PRESAN domain-containing protein (PF3D7_1372100), Plasmodium falciparum [C0H5M8]

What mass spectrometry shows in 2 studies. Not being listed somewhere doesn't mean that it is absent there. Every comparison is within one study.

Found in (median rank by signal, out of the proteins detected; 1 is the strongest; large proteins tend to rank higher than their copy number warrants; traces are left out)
- cultured cells | #1000 of 4100 (1 study)
- gametocytes | #1600 of 4300 (1 study)

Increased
- Plasmodium falciparum parasites in cultured human red blood cells, whole cell lysate | GID1 knockout vs wild type | 1.5x (n=5)
- Plasmodium falciparum parasites in cultured human red blood cells, whole cell lysate | GID2 knockout vs wild type | 2.1x (n=5)

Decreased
- Plasmodium falciparum IGP2 gametocytes in cultured human red blood cells | DPL deletion vs wild type, day 6 | 1.8x (n=4)
- Plasmodium falciparum IGP2 gametocytes in cultured human red blood cells | DPL deletion vs wild type, day 9 | 1.8x (n=4)

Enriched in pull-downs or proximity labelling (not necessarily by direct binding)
- anti-FLAG pull-downs from stage V gametocytes of Plasmodium falciparum NF54/iGP2 | Pfs230-FLAG pull-down vs wild-type (untagged) pull-down | quantified only in Pfs230-FLAG (n=3)